## Drosophila melanogaster Wnk (Serine/threonine-protein kinase Wnk) [M9PGC5]

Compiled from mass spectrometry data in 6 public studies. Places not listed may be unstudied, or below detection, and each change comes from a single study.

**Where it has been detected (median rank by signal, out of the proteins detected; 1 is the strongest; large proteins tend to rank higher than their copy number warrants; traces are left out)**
* testis — no. 2200 of 5700 (1 study)
* S2R+ cells — no. 2200 of 4200 (1 study)
* head — no. 3000 of 5800 (2 studies, 2800 to 3200)
* larva — no. 3000 of 5000 (1 study)
* prepupa — no. 3600 of 6900 (1 study)

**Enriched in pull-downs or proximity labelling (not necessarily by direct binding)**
* MIM-Emerald pull-down vs yw control pull-down — anti-GFP pull-downs from salivary glands of third instar Drosophila melanogaster larvae — 4× (n=4)